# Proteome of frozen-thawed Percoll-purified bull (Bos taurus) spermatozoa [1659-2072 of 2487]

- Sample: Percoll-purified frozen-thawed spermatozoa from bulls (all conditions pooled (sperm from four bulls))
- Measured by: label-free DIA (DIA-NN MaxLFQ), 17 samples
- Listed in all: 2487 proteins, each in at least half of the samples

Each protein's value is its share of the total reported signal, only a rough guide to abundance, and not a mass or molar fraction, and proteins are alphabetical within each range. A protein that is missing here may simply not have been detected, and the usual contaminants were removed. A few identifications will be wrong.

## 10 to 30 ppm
- A0A3Q1LH85
- A0A3Q1MBZ4
- A0A3Q1MDY2
- ABCB1 ATP binding cassette subfamily B member 1
- ABCC12 ATP-binding cassette sub-family C member 12
- ABHD17A Alpha/beta hydrolase domain-containing protein 17A
- ACAT2 Acetyl-CoA acetyltransferase 2
- ACBD3 Golgi resident protein GCP60
- ACSF3 Malonate--CoA ligase ACSF3, mitochondrial
- ADGRL3 Adhesion G protein-coupled receptor L3
- ADISSP Adipose-secreted signaling protein
- ADSS2 Adenylosuccinate synthetase isozyme 2
- AGK Acylglycerol kinase, mitochondrial
- AGPAT2 1-acylglycerol-3-phosphate O-acyltransferase
- ANKRD42 Ankyrin repeat domain 42
- ANKRD9 Ankyrin repeat domain-containing protein 9
- AP1G1
- AP1M1 AP-1 complex subunit mu-1
- AP2A1 AP-2 complex subunit alpha
- AP2A2 AP-2 complex subunit alpha-2
- AP2B1 AP-1 complex subunit beta-1
- AP3S1 AP-3 complex subunit sigma-1
- AP4B1 AP complex subunit beta
- AP4M1 AP-4 complex subunit mu-1
- APEH Acylamino-acid-releasing enzyme
- ARL1 ADP-ribosylation factor-like protein 1
- ARL9 ADP ribosylation factor like GTPase 9
- ART3 NAD(P)(+)--arginine ADP-ribosyltransferase
- ASPSCR1 Tether containing UBX domain for GLUT4
- ATP6V0A1 V-type proton ATPase 116 kDa subunit a 1
- BBS1
- BCL2L1 Bcl-2-like protein 1
- BDNF Neurotrophic factor BDNF precursor form
- BRI3 Membrane protein BRI3
- BZW1 Basic leucine zipper and W2 domains 1
- C12H13orf46 Chromosome 12 C13orf46 homolog
- C15H11orf65 Chromosome 15 C11orf65 homolog
- C18H19orf81 Chromosome 18 C19orf81 homolog
- C19H17orf107 Chromosome 19 C17orf107 homolog
- C2H2orf76 Chromosome 2 C2orf76 homolog
- CARM1 Histone-arginine methyltransferase CARM1
- CAT Catalase
- CCDC121 Coiled-coil domain containing 121
- CCDC60 Coiled-coil domain containing 60
- CCDC87 Coiled-coil domain-containing protein 87
- CCN1 CCN family member 1
- CD47 Leukocyte surface antigen CD47
- CD58 CD58 molecule
- CEP128 Centrosomal protein 128
- CFAP221 Cilia and flagella associated protein 221
- CIBAR1 CBY1-interacting BAR domain-containing protein 1
- CISD3
- CLHC1 Clathrin heavy chain linker domain-containing protein 1
- CLMN Calmin
- CLPX ATP-dependent clpX-like chaperone, mitochondrial
- CLTA Clathrin light chain A
- CNBD1 Cyclic nucleotide binding domain containing 1
- COA3 Cytochrome c oxidase assembly factor 3 homolog, mitochondrial
- COX16 Cytochrome c oxidase assembly protein COX16 homolog, mitochondrial
- COX6A1 Cytochrome c oxidase subunit 6A1, mitochondrial
- CRELD2 Protein disulfide isomerase CRELD2
- CSPP1 Centrosome and spindle pole associated protein 1
- CT47B1 Cancer/testis antigen family 147, member B1
- CTSC Dipeptidyl peptidase 1
- CTSZ Cathepsin Z
- CUL1 Cullin-1
- CXHXorf58 Chromosome X CXorf58 homolog
- DCAKD Dephospho-CoA kinase domain-containing protein
- DCTN1 Dynactin subunit 1
- DCUN1D1 DCN1-like protein
- DDB1 DNA damage-binding protein 1
- DDX3X RNA helicase
- DEFB119 Beta-defensin 119
- DESI1
- DGKH Diacylglycerol kinase
- DHODH Dihydroorotate dehydrogenase (quinone), mitochondrial
- DNAH14 Dynein axonemal heavy chain 14
- DNAJB2
- DNAJC5 DnaJ homolog subfamily C member 5
- DNM2 Dynamin-2
- E1BK78 RRM domain-containing protein
- EFCAB14 EF-hand calcium binding domain 14
- EIF1AX Eukaryotic translation initiation factor 4C
- EIF3C Eukaryotic translation initiation factor 3 subunit C
- EIF3E Eukaryotic translation initiation factor 3 subunit E
- EIF3F Eukaryotic translation initiation factor 3 subunit F
- EIF4A2 Eukaryotic initiation factor 4A-II
- EIF5A Eukaryotic translation initiation factor 5A-1
- ENO3 Beta-enolase
- ERO1B Endoplasmic reticulum oxidoreductase 1 beta
- ETF1 Eukaryotic peptide chain release factor subunit 1
- EXOC5 Exocyst complex component 5
- FAM170A
- FAM171B Family with sequence similarity 171 member B
- FAM187A Ig-like V-type domain-containing protein FAM187A
- FAM221B Family with sequence similarity 221 member B
- FAM227B Family with sequence similarity 227 member B
- FAM78A C9ORF59 protein
- FAR1 Fatty acyl-CoA reductase
- FBXL8 F-box/LRR-repeat protein 8
- FBXO39 F-box only protein 39
- FER1L5 Fer-1 like family member 5
- FHIT Bis(5'-adenosyl)-triphosphatase
- FKBP15 peptidylprolyl isomerase
- FXR1 RNA-binding protein FXR1
- G3MYB3
- G6PC3 Glucose-6-phosphatase 3
- GALT Galactose-1-phosphate uridylyltransferase
- GANAB Neutral alpha-glucosidase AB
- GDPD4
- GDPGP1 GDP-D-glucose phosphorylase 1
- GFOD2 Glucose-fructose oxidoreductase domain-containing protein 2
- GLO1 Lactoylglutathione lyase
- GSN Gelsolin
- HACD3 Very-long-chain (3R)-3-hydroxyacyl-CoA dehydratase 3
- HEBP1 Heme-binding protein 1
- HHAT
- HMGCL Hydroxymethylglutaryl-CoA lyase, mitochondrial
- HSDL1 Inactive hydroxysteroid dehydrogenase-like protein 1
- HSPA4 Heat shock 70 kDa protein 4
- HYOU1 Hypoxia up-regulated protein 1
- IQCH
- ISCA2 Iron-sulfur cluster assembly 2 homolog, mitochondrial
- ISOC1 Isochorismatase domain-containing protein 1
- JMJD6 Bifunctional arginine demethylase and lysyl-hydroxylase JMJD6
- KEAP1 Kelch-like ECH-associated protein 1
- KIDINS220 Kinase D-interacting substrate of 220 kDa
- KPNA3 Importin subunit alpha
- KPNA4
- LCP1 Lymphocyte cytosolic protein 1
- LGALSL Galectin
- LHPP Phospholysine phosphohistidine inorganic pyrophosphate phosphatase
- LKAAEAR1
- LOC101905136
- LOC522334 T-complex 11 family, X-linked 2
- LOC523503 Alpha-mannosidase
- LOC780968
- LOC785907 Transporter
- LOC788394 tryptase
- LRRC14 Leucine-rich repeat-containing protein 14
- LRRC28 Leucine-rich repeat-containing protein 28
- LYPLAL1 Lysophospholipase-like protein 1
- LYRM9 LYR motif-containing protein 9
- MAT1A S-adenosylmethionine synthase isoform type-1
- MCART1 MCART1 protein
- MCAT Malonyl-CoA-acyl carrier protein transacylase, mitochondrial
- MDM1 Nuclear protein MDM1
- MEX3D Mex-3 RNA binding family member D
- MGC127695 MGC127695 protein
- MGC137030 Uncharacterized protein MGC137030
- MIEN1 Migration and invasion enhancer 1
- MIIP Migration and invasion inhibitory protein
- MORN2 MORN repeat-containing protein 2
- MOSPD2 Motile sperm domain containing 2
- MPDU1 Mannose-P-dolichol utilization defect 1 protein
- MROH9 Maestro heat like repeat family member 9
- MSRA Mitochondrial peptide methionine sulfoxide reductase
- MT-ND1 NADH-ubiquinone oxidoreductase chain 1
- MTHFS 5-formyltetrahydrofolate cyclo-ligase
- NAA11 N-terminal amino-acid N(alpha)-acetyltransferase NatA
- NAE1 NEDD8-activating enzyme E1 regulatory subunit
- NAGLU
- NAPG Gamma-soluble NSF attachment protein
- NARS2 Asparaginyl-tRNA synthetase
- NCF4
- NME1-2 Nucleoside diphosphate kinase A 2
- NMNAT1 Nicotinamide/nicotinic acid mononucleotide adenylyltransferase 1
- NMRAL1 NmrA-like family domain-containing protein 1
- NOXRED1 NADP-dependent oxidoreductase domain-containing protein 1
- NPEPL1 Probable aminopeptidase NPEPL1
- NPLOC4 NPL4 homolog, ubiquitin recognition factor
- NT5E 5'-nucleotidase
- OLA1 Obg-like ATPase 1
- PARS2
- PDCL2 Phosducin-like protein 2
- PDF Peptide deformylase
- PDXP Chronophin
- PFDN6 Prefoldin subunit 6
- PFN4 Profilin-4
- PGAM1 Phosphoglycerate mutase 1
- PHYKPL 5-phosphohydroxy-L-lysine phospho-lyase
- PINLYP Phospholipase A2 inhibitor and LY6/PLAUR domain containing
- PIP4K2C Phosphatidylinositol 5-phosphate 4-kinase type-2 gamma
- PIP5K1A PIP5K1A protein
- PITHD1 PITH domain-containing protein 1
- PITPNB Phosphatidylinositol transfer protein beta isoform
- PKP1 Plakophilin-1
- PLA2G6 85/88 kDa calcium-independent phospholipase A2
- PLPBP Pyridoxal phosphate homeostasis protein
- POC5 Centrosomal protein POC5
- POLDIP2 Polymerase delta-interacting protein 2
- PPIF Peptidyl-prolyl cis-trans isomerase F, mitochondrial
- PPIL3 Peptidyl-prolyl cis-trans isomerase
- PPME1 Protein phosphatase methylesterase 1
- PPP1R36
- PPP2R1B Protein phosphatase 2 scaffold subunit Abeta
- PREP Prolyl endopeptidase
- PRMT5 Protein arginine N-methyltransferase 5
- PRPSAP1 Phosphoribosyl pyrophosphate synthase-associated protein 1
- PSMD9 26S proteasome non-ATPase regulatory subunit 9
- PSME1 Proteasome activator complex subunit 1
- PTBP1 Polypyrimidine tract-binding protein 1
- PTGES2 Prostaglandin E synthase 2
- PUDP Pseudouridine-5'-phosphatase
- Q2HJH3 Ester hydrolase C11orf54 homolog
- Q2KIL1 Uncharacterized protein C1orf141 homolog
- RACK1 Small ribosomal subunit protein RACK1
- RAK2 Inactive ribonuclease-like protein 9
- RARS1 Arginine--tRNA ligase, cytoplasmic
- RBM4 RNA-binding protein 4
- RBM45 RNA-binding protein 45
- RDX Radixin
- RFK Riboflavin kinase
- RMDN2 Regulator of microtubule dynamics protein 2
- RNH1 Ribonuclease inhibitor
- RP2 Protein XRP2
- RPL18A Large ribosomal subunit protein eL20
- RPL4 Large ribosomal subunit protein uL4
- RPL8 Large ribosomal subunit protein uL2
- RPLP0 Large ribosomal subunit protein uL10
- RPLP2 Large ribosomal subunit protein P2
- RPS14
- RPS16 Small ribosomal subunit protein uS9
- SCGB1D Secretoglobin family 1D member
- SCO2 Protein SCO2 homolog, mitochondrial
- SDHC Succinate dehydrogenase cytochrome b560 subunit, mitochondrial
- SEC61A2 Protein transport protein Sec61 subunit alpha isoform 2
- SEC61B Protein transport protein Sec61 subunit beta
- SEC62 Translocation protein SEC62
- SEMA3D Semaphorin 3D
- SFXN3 Sideroflexin-3
- SGPL1 Sphingosine-1-phosphate lyase 1
- SH3GL1 Endophilin-A2
- SHH Hedgehog protein
- SKIC8 Superkiller complex protein 8
- SLC22A14 Solute carrier family 22 member 14
- SLC35A4 Solute carrier family 35 member A4
- SLC9C1 Solute carrier family 9 member C1
- SLCO6A1 Solute carrier organic anion transporter family member
- SMAP1 Small ArfGAP 1
- SMPDL3A Cyclic GMP-AMP phosphodiesterase SMPDL3A
- SNAP29 Synaptosomal-associated protein 29
- SOD3
- SPACA6 Sperm acrosome associated 6
- SRN Seminal ribonuclease
- SRPRA Signal recognition particle receptor subunit alpha
- STRADA STE20-related kinase adapter protein alpha
- STX2 Syntaxin 2
- SVIP Small VCP/p97-interacting protein
- SYT5 Synaptotagmin-5
- TCOF1 Treacle ribosome biosis factor 1
- TECR Very-long-chain enoyl-CoA reductase
- TENT5C Terminal nucleotidyltransferase 5C
- TFPI Tissue factor pathway inhibitor
- TFPI2 Tissue factor pathway inhibitor 2
- THOP1 Thimet oligopeptidase
- TIMP2 Metalloproteinase inhibitor 2
- TMED7 Transmembrane emp24 domain-containing protein 7
- TMEM160 Transmembrane protein 160
- TMEM232 Transmembrane protein 232
- TMEM239 Transmembrane protein 239
- TMOD4 Tropomodulin-4
- TMX2 Thioredoxin-related transmembrane protein 2
- TOMM20L TOMM20-like protein 1
- TOMM22 Mitochondrial import receptor subunit TOM22 homolog
- TRAPPC6B Trafficking protein particle complex subunit 6B
- TRIM45 E3 ubiquitin-protein ligase TRIM45
- TSFM Elongation factor Ts, mitochondrial
- TSGA13 Testis-specific gene 13 protein
- TSTD1 Thiosulfate sulfurtransferase like domain containing 1
- TTC16 TTC16 protein
- TTLL10 Tubulin--tyrosine ligase-like protein 10
- TXN Thioredoxin
- TXNDC17
- UAP1 UDP-N-acetylhexosamine pyrophosphorylase
- UBA3 NEDD8-activating enzyme E1 catalytic subunit
- UBE2D2 Ubiquitin-conjugating enzyme E2 D2
- UBE2K Ubiquitin-conjugating enzyme E2 K
- UBE2L3 Ubiquitin-conjugating enzyme E2 L3
- UBR4 Ubiquitin protein ligase E3 component n-recognin 4
- UBTD2 Ubiquitin domain-containing protein 2
- UCKL1 Uridine-cytidine kinase
- UGGT2 UDP-glucose ceramide glucosyltransferase-like 1
- USP49 Ubiquitin carboxyl-terminal hydrolase
- VCL
- VNN1 Pantetheinase
- VPS25 Vacuolar protein-sorting-associated protein 25
- VPS28 Vacuolar protein sorting-associated protein 28 homolog
- VPS35 Vacuolar protein sorting-associated protein 35
- VPS4A vesicle-fusing ATPase
- WASF2 Actin-binding protein WASF2
- WDR38 WD repeat domain 38
- WDR93 WD repeat domain 93
- XPNPEP1 Xaa-Pro aminopeptidase 1
- YKT6 Synaptobrevin homolog YKT6
- YWHAB 14-3-3 protein beta/alpha
- ZFPL1 Zinc finger protein-like 1

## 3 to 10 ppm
- ABRACL Costars family protein ABRACL
- ADCK1 AarF domain-containing protein kinase 1
- ALKBH6 AlkB homolog 6
- ANKRD53 Ankyrin repeat domain 53
- ARHGAP1 Rho GTPase activating protein 1
- ARMC8 Armadillo repeat-containing protein 8
- ARPC1A Actin-related protein 2/3 complex subunit 1A
- ART5 NAD(P)(+)--arginine ADP-ribosyltransferase
- ATL1 Atlastin-1
- B9D1
- BAG4
- BBS7 Bardet-Biedl syndrome 7 protein homolog
- C13H20orf144 Chromosome 13 C20orf144 homolog
- CAPZB
- CBY3 Chibby family member 3
- CCDC127 CCDC127 protein
- CCDC15
- CCDC175 Coiled-coil domain-containing protein 175
- CCDC178 Coiled-coil domain containing 178
- CCNY
- CD82 Tetraspanin
- CHKA Ethanolamine kinase
- CLYBL Citramalyl-CoA lyase, mitochondrial
- COPS3 COP9 signalosome complex subunit 3
- COPS6 COP9 signalosome complex subunit 6
- CREG1 Cellular repressor of E1A stimulateds 1
- CSE1L Exportin-2
- CTF1 Cardiotrophin-1
- CTSL/CTSV Procathepsin L
- DBT Lipoamide acyltransferase component of branched-chain alpha-keto acid dehydrogenase complex, mitochondrial
- DCAF12 DDB1- and CUL4-associated factor 12
- DTD1 D-aminoacyl-tRNA deacylase 1
- EIF2B2 Translation initiation factor eIF2B subunit beta
- EIF2S3 Eukaryotic translation initiation factor 2 subunit 3
- F1N5D7 Cyclic nucleotide-binding domain-containing protein
- FAM169A Family with sequence similarity 169 member A
- FAM227A Family with sequence similarity 227 member A
- FDX2 Ferredoxin-2, mitochondrial
- FEN1 Flap endonuclease 1
- FMC1 Protein FMC1 homolog
- FXN Frataxin, mitochondrial
- G3MZE3
- GPR161 G protein-coupled receptor 161
- GPX1 Glutathione peroxidase 1
- GRIP1 Glutamate receptor interacting protein 1
- GRK4 G protein-coupled receptor kinase
- IQCF6 IQ motif containing F6
- LOC101903026 Low molecular weight phosphotyrosine protein phosphatase
- LOC112445444
- LOC524642
- LOC613282 Uncharacterized protein
- LRPAP1 Low density lipoprotein receptor-related protein associated protein 1
- LRRC63 Leucine rich repeat containing 63
- LXN Latexin
- MAN2B1 Lysosomal alpha-mannosidase
- MAPK1 Mitogen-activated protein kinase 1
- MATN1 Matrilin-1
- MKRN2 E3 ubiquitin-protein ligase makorin-2
- MLEC Malectin
- MLST8 Target of rapamycin complex subunit LST8
- MPC1 Mitochondrial pyruvate carrier 1
- MS4A5 Membrane spanning 4-domains A5
- MT-CYB Cytochrome b
- NICN1 Nicolin 1
- NQO1 NAD(P)H dehydrogenase [quinone] 1
- NUCB2 Nucleobindin 2
- NUDC Nuclear migration protein nudC
- PACSIN2 Protein kinase C and casein kinase substrate in neurons 2
- PAG9 Pregnancy-associated glycoprotein 9
- PEX3 Peroxisomal biogenesis factor 3
- PFDN5 Prefoldin subunit 5
- PI4K2A Phosphatidylinositol 4-kinase type 2
- PLIN3 Perilipin
- POLR2M DNA-directed RNA polymerase II subunit GRINL1A
- PPP3CA Protein phosphatase 3 catalytic subunit alpha
- PPP3R2 Calcineurin subunit B type 2
- PPP4R1 Serine/threonine-protein phosphatase 4 regulatory subunit 1
- PRKCD
- PRSS48 tryptase
- PRUNE1 Exopolyphosphatase PRUNE1
- PTDSS2
- RAB1A small monomeric GTPase
- RAB35 Ras-related protein Rab-35
- RAB39A RAB39A, member RAS onco family
- RAB5C Ras-related protein Rab-5C
- RAP2C Ras-related protein Rap-2c
- RCN2 Reticulocalbin-2
- RGSL1 Regulator of G protein signaling like 1
- RPL13A Large ribosomal subunit protein uL13
- RPL27A Large ribosomal subunit protein uL15
- RPL31 Large ribosomal subunit protein eL31
- RPS24 Small ribosomal subunit protein eS24
- SARS1 Serine--tRNA ligase, cytoplasmic
- SDHAF2 Succinate dehydrogenase assembly factor 2, mitochondrial
- SERPINA5 Plasma serine protease inhibitor
- SLC25A2
- SLC25A37
- SPATS1 Spermatosis associated serine rich 1
- SRPK1 non-specific serine/threonine protein kinase
- SUN3 SUN domain-containing protein 3
- SYNGR4 Synaptogyrin-4
- TBC1D7 TBC1 domain family member 7
- TBCD Tubulin-specific chaperone D
- TKTL1 Transketolase-like protein 1
- TMEM231 Transmembrane protein 231
- TNP2 Nuclear transition protein 2
- TRAPPC5 Trafficking protein particle complex subunit 5
- TRIM69 E3 ubiquitin-protein ligase TRIM69
- TSPAN6 Tetraspanin-6
- TTC7A Tetratricopeptide repeat domain 7A
- UBQLN1 Ubiquilin 1
- USP25 Ubiquitin carboxyl-terminal hydrolase 25
- USP4 Ubiquitin carboxyl-terminal hydrolase 4
- VPS4B Vacuolar protein sorting-associated protein 4B
- WDR24 GATOR2 complex protein WDR24
- YIPF3
- ZMYND10 Zinc finger MYND domain-containing protein 10